# Drosophila melanogaster kis Kismet, isoform C

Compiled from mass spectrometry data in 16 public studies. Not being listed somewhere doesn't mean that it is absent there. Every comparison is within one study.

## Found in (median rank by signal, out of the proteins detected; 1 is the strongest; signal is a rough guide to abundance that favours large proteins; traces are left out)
S2R+ cells | rank 380 of 4200 (1 study)
embryo | rank 1000 of 1600 (1 study)
testis | rank 2300 of 5700 (1 study)
head | rank 2400 of 5800 (2 studies, 1600 to 3100)
prepupa | rank 3300 of 6900 (1 study)
larva | rank 3200 of 5000 (1 study)

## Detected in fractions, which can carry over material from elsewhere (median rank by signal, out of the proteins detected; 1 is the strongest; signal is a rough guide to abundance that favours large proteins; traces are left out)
embryo, nuclear matrix | rank 240 of 1300 (1 study)
Kc167 cells, nucleus | rank 800 of 3600 (1 study)
embryo, nucleus | rank 830 of 3600 (1 study)
S2 cells, lipid droplets | rank 1000 of 4100 (1 study)

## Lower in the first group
dissected guts of adult female Drosophila melanogaster; P. entomophila infection (16 h) vs uninfected: 1.9-fold (n=5)
indirect flight muscles of adult Drosophila melanogaster; salm knockdown vs wild type: 2-fold (n=2)

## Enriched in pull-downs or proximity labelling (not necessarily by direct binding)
anti-dCoREST pull-downs from nuclear extracts of Drosophila melanogaster S2 cells; anti-dCoREST pull-down vs IgG control: 4.6-fold (n=4)
nucleic acid affinity pull-downs from lysates of Drosophila melanogaster S2 cells; double-stranded ISD vs single-stranded ISD DNA: quantified only in dsISD DNA (n=3)
nuclear extracts of Drosophila S2 cells; hangover-GFP anti-GFP IP vs untagged control anti-GFP IP: 3.8-fold (n=3)
streptavidin pull-downs from testes lysates of Drosophila expressing GFP nanobody-TurboID; Cmb:GFP with GFP nanobody-TurboID vs flies without Cmb:GFP: 2.5-fold (n=3)